# SCO6431 Peptide synthase, Streptomyces coelicolor

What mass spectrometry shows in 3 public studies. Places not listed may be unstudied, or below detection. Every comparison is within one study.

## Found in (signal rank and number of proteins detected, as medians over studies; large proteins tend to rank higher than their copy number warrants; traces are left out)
  cultured cells: #900 of 1900 (3 studies, 720 to 910)

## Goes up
  mycelium of Streptomyces coelicolor M1152 from batch fermentations vs mycelium of Streptomyces coelicolor M145 from batch fermentations | M1152 vs M145 at 33 h after inoculation | 5.1-fold (n=3)
  Streptomyces coelicolor colonies grown on SFM agar | strain 8H1B vs wild type | 1.8-fold (n=3)
  Streptomyces coelicolor colonies grown on SFM agar | strain 9H1A vs wild type | 1.8-fold (n=3)
  Streptomyces coelicolor colonies grown on SFM agar | strain 9H1B vs wild type | 1.5-fold (n=3)

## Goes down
  mycelium of Streptomyces coelicolor M1152 from batch fermentations | 65 h vs 33 h after inoculation (after vs before phosphate depletion) | 2.1-fold (n=3)